# Igfbp2 Insulin-like growth factor-binding protein 2 in Mus musculus

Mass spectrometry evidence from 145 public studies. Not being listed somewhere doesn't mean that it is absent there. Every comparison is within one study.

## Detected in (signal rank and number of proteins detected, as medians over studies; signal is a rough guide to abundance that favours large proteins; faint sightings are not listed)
amniotic fluid [rank 18 of 530 (1 study)]
cerebrospinal fluid [rank 67 of 1100 (7 studies, 39 to 100)]
podocytes [rank 580 of 7400 (1 study)]
bone marrow stromal cells [rank 200 of 800 (1 study)]
calvarial osteoblasts [rank 630 of 4800 (1 study)]
blood serum [rank 270 of 840 (3 studies, 200 to 270)]
Purkinje cells [rank 650 of 2600 (1 study)]
blood plasma [rank 370 of 840 (9 studies, middle half 290 to 430)]
cultured microglia [rank 1100 of 7000 (1 study)]
urine [rank 490 of 1300 (2 studies, 150 to 820)]
cortico-hippocampal neurons [rank 860 of 3800 (1 study)]
ascites [rank 550 of 1500 (2 studies, 540 to 560)]
retinal progenitor cells [rank 1100 of 4700 (1 study)]
spinal cord neural stem cells [rank 1200 of 5400 (1 study)]
calvaria [rank 1300 of 4600 (1 study)]
bronchoalveolar lavage fluid [rank 860 of 1900 (2 studies, 480 to 1200)]
spinal cord stem cell cultures [rank 1800 of 7700 (1 study)]
cortical astrocytes [rank 1300 of 3900 (2 studies, 630 to 2000)]
NCU10K cells [rank 1300 of 3600 (1 study)]
hepatocytes [rank 1700 of 5300 (2 studies, 1300 to 2000)]
lung tumor [rank 1500 of 4400 (1 study)]
splenic red pulp macrophages [rank 1900 of 6400 (1 study)]
neural progenitor cells [rank 1200 of 2400 (1 study)]
posterior presomitic mesoderm [rank 2400 of 7400 (1 study)]
cortical cultures [rank 2100 of 4200 (1 study)]
embryonic stem cells [rank 2400 of 5000 (15 studies, middle half 1800 to 3200)]
CGR8 cells [rank 2600 of 6000 (1 study)]
neural stem cells [rank 2200 of 4000 (3 studies, 540 to 4500)]
naive CD4+ T cells [rank 1900 of 3100 (1 study)]
liver [rank 2800 of 6000 (33 studies, middle half 2000 to 3600)]
cortical cultures (Mus musculus with Human alphaherpesvirus 1) [rank 2300 of 4100 (1 study)]
embryo head [rank 3100 of 7400 (1 study)]
primary myoblasts [rank 2900 of 6000 (1 study)]
anterior presomitic mesoderm [rank 3300 of 7500 (1 study)]
gastruloids [rank 2700 of 5000 (1 study)]
somites [rank 3400 of 7500 (1 study)]
head [rank 3100 of 5800 (1 study)]
B cells [rank 3100 of 6000 (1 study)]
cortical neurons [rank 3400 of 6900 (1 study)]
preMegE bone marrow progenitors [rank 2600 of 4200 (1 study)]
C2C12 cells [rank 3500 of 7200 (1 study)]
pancreatic islets [rank 3200 of 5900 (1 study)]
marginal zone B cells [rank 3100 of 4900 (1 study)]
splenic marginal zone B cells [rank 3100 of 4900 (1 study)]
preCFU-E bone marrow progenitors [rank 3000 of 4400 (1 study)]
neuroblastoma tumor [rank 4100 of 8200 (2 studies, 4000 to 4100)]
mIMCD3 cells [rank 3400 of 5400 (1 study)]
spermatocytes [rank 3900 of 7000 (1 study)]
kidney [rank 4200 of 8100 (4 studies, 3100 to 6500)]
peritoneal macrophages [rank 4000 of 6800 (1 study)]
embryo [rank 3700 of 5700 (1 study)]
lung [rank 4400 of 7900 (7 studies, 1500 to 5700)]
pelvis [rank 3900 of 6100 (1 study)]
embryonic cerebral cortex [rank 3700 of 5300 (1 study)]
blood progenitor cells [rank 5000 of 8300 (1 study)]
BV-2 cells [rank 4900 of 8100 (1 study)]

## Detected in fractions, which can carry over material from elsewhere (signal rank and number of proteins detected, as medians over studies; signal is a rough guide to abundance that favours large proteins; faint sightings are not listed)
astrocytes, culture medium [rank 3 of 3400 (1 study)]
cortical cultures, culture medium [rank 61 of 2500 (1 study)]
reprogrammed hepatocytes, culture medium [rank 52 of 1700 (1 study)]
dermal fibroblasts, culture medium [rank 63 of 1100 (2 studies, 18 to 110)]
blood plasma, extracellular vesicles [rank 97 of 1500 (1 study)]
primary hepatocytes, culture medium [rank 160 of 2900 (1 study)]
pancreatic stellate cells, culture medium [rank 51 of 260 (1 study)]
blood serum, depleted of abundant proteins [rank 160 of 1700 (2 studies, 140 to 170)]
cortical cultures, culture medium (Mus musculus with Human alphaherpesvirus 1) [rank 220 of 2600 (1 study)]
C2C12 myotubes, culture medium [rank 360 of 1200 (1 study)]
cortical neuron neurites, neurites [rank 750 of 4500 (1 study)]
bone marrow neutrophils, neutrophil extracellular traps (Mus musculus with SFTS virus) [rank 870 of 4200 (1 study)]
C2C12 cells, cytoplasm [rank 1800 of 6900 (1 study)]

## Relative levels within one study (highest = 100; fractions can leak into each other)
cultured microglia 100, BV-2 cells 4, microglia 1

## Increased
naive CD4 T cells from mouse lymph nodes, FACS sorted and activated for 20 h on plate-bound anti-CD3 and anti-CD28; Cmtr1 conditional knockout vs control: 1.4x (n=4)
primary B cells from mouse lymph nodes; MYCi361 vs untreated, both activated: 2.2x (n=3)
blood plasma of UM-HET3 mice; canagliflozin vs control: 1.7x (n=27)
blood plasma of UM-HET3 mice; caloric restriction vs control diet: 1.6x (n=26)
small-protein-enriched blood plasma of male C57BL/6J mice; cold (5 °C) vs thermoneutral (30 °C), 3 weeks: 2.1x (n=8)
conditioned serum-free medium of differentiated C2C12 myotubes; insulin (10 nM, 6 h) vs untreated: 1.7x (n=5)
mouse E14Tg2a embryonic stem cells; epiblast-like stem cells (72 h) vs 2iL ground state: 2.3x (n=3)
mouse E14Tg2a embryonic stem cells; 2iL to serum/LIF for 3 days vs 2iL: 1.7x (n=3)
mouse E14Tg2a embryonic stem cells; 2iL to serum/LIF for 7 days vs 2iL: 1.6x (n=3)
mouse E14Tg2a embryonic stem cells; PD0325901 only (CHIR99021 withdrawn) for 3 days vs 2iL: 1.7x (n=3)
mouse CCE embryonic stem cells; wild-type LSD1 rescue vs Lsd1 knockout: 1.4x (n=4)
mouse CCE embryonic stem cells; catalytic-mutant LSD1 (A540E/K662A) rescue vs Lsd1 knockout: 1.5x (n=4)
epiblast-like cells differentiated for 48 h from mouse J1 embryonic stem cells vs naive mouse J1 embryonic stem cells cultured in 2i/LIF; epiblast-like cells (48 h differentiation) vs naive embryonic stem cells, both wild type: 3.1x (n=3)
mouse embryonic stem cell-derived gastruloids; 48 h vs 0 h: 1.6x (n=3)
kidney of male mice; methionine-deprived diet vs control diet, both after ischemia-reperfusion injury: 1.6x (n=3)
mitochondria isolated from liver of adult C3H/HeJ mice; DEN-induced tumor vs saline-treated liver: 10x (n=8)
mitochondria isolated from liver of adult C3H/HeJ mice; DEN-induced tumor vs nontumor tissue of DEN-treated mice: 7x (n=9)
liver of mice; CDAHFD vs regular chow: 5x (n=6)
liver of adult male C57BL/6J mice; high-fat diet alternating with ketogenic diet vs high-fat diet alone: 3.6x (n=2)
liver of adult Nr3c1 fl/fl mice; hepatocyte GR knockout vs GFP control, fed at zeitgeber time 18: 1.8x (n=6)
liver of male C57BL/6J mice; cold (5 °C) vs thermoneutral (30 °C), 3 weeks: 1.8x (n=8)
lung of adult C57BL/6J mice; bleomycin (21 days) vs PBS, in wild type: 1.3x (n=3)
mouse NIH/3T3 fibroblasts; cycloheximide vs control: quantified only in Cycloheximide (n=4)
superior mesenteric artery of 14-week-old mice; smooth muscle-specific LRP1 knockout vs wild type: quantified only in LRP1 knockout (n=4)
24 h urine collections from adult LRP2(fl/fl);apoE-Cre mice; proximal tubule megalin deletion vs Cre-negative control, before cardiac arrest and CPR: 50x (n=2)

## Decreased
amniotic fluid of mouse fetuses; day 17 vs day 11: 2.9x (n=3)
primary B cells from mouse lymph nodes; activated vs naive: 3.9x (n=3)
CD19+ B cells sorted from lymph nodes of adult C57BL/6 mice; LPS and IL-4 (24 h) vs naive: 2x (n=3)
B cells purified from lymph nodes of adult C57BL/6 mice; anti-CD40 + IL-4 (40 h) vs naive: 10x (n=3)
B cells purified from lymph nodes of adult C57BL/6 mice; anti-IgM (40 h) vs naive: 12x (n=3)
B cells purified from lymph nodes of adult C57BL/6 mice; anti-IgM + anti-CD40 (40 h) vs naive: 6x (n=3)
B cells purified from lymph nodes of adult C57BL/6 mice; anti-IgM + anti-CD40 + IL-4 (40 h) vs naive: 7.8x (n=3)
B cells purified from lymph nodes of adult C57BL/6 mice; anti-IgM + IL-4 (40 h) vs naive: 22x (n=3)
blood plasma of mice; Stab2 knockout vs wild type: 2.4x (n=5)
blood plasma of haptoglobin-knockout mice; 12 days after Trypanosoma brucei brucei infection vs before infection, in haptoglobin-knockout mice: 2.3x (n=3)
brain of C57BL/6J mice; 4 weeks vs 1 week of age: 5.6x (n=9)
bronchoalveolar lavage fluid of mice; LPS (48 h) vs unchallenged, mannose receptor knockout mice: 2.4x
primary CD4+ T cells from mice transduced with a Foxk1 vector vs primary CD4+ T cells from mice transduced with an empty vector; FOXK1 overexpression vs empty vector, both activated with CD3/CD28 for 24 h: 1.7x (n=4)
primary CD4+ T cells from mice transduced with an empty vector; CD3/CD28 activation for 24 h vs non-stimulated, empty vector: 1.9x (n=4)
primary CD4+ T cells from mice transduced with an empty vector; CD3/CD28 activation for 48 h vs non-stimulated, empty vector: 2.6x (n=4)
mouse embryonic fibroblasts with wild-type eIF2α (S/S); 200 nM halofuginone (5 h) vs untreated, in eIF2α S/S cells: 3.6x (n=2)
mouse E14Tg2a embryonic stem cells; CHIR99021 only (PD0325901 withdrawn) for 1 day vs 2iL: 1.7x (n=3)
female 1.8 XX mouse embryonic stem cells; Klhl13 and Dusp9 heterozygous deletion vs XX wild type: 1.5x (n=6)
mouse CCE embryonic stem cells; Lsd1 knockout vs wild type: 1.3x (n=4)
mouse embryonic stem cell-derived gastruloids; 96 h vs 0 h: 1.9x (n=3)
mouse embryonic stem cell-derived gastruloids; 120 h vs 0 h: 2.5x (n=3)
kidney of C57BL/6J mice; 4 weeks vs 1 week of age: 8.7x (n=10)
liver of male C57BL/6 mice; NPLC0393 vs no NPLC0393, both with CCl4: 1.5x (n=3)
liver of C57BL/6J mice; 4 weeks vs 1 week of age: 12x (n=10)
livers of adult female mice after 24 h fasting; hepatocyte Tsc1 knockout with RagA GTP vs wild type: 1.6x (n=4)
cytoplasmic fraction of livers from 3-month-old C57BL/6 mice; hepatocyte-specific Atg7 knockout vs control: 3.9x
primary hepatocytes isolated from liver of adult male C57BL/6NTac mice and 2D-cultured vs liver of adult male C57BL/6NTac mice; 24 h 2D culture of primary hepatocytes vs whole liver: 3.6x (n=8)
phagosomes isolated from RAW264.7 mouse macrophages; IFN-γ activation vs resting: 14x (n=3)
sorted male germ cells from mouse testis; early pachytene vs zygotene spermatocytes: 3.1x (n=3)
spleen of C57BL/6J mice; 4 weeks vs 1 week of age: quantified only in 1 week (n=10)

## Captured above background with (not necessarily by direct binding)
lysosome immunoprecipitates from liver of adult mice; LysoTag (L+) lysosome IP vs control (L-) IP: 51x (n=3)

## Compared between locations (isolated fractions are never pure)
mouse neural stem cells; nucleus vs whole cell input: 3.2x lower (n=4)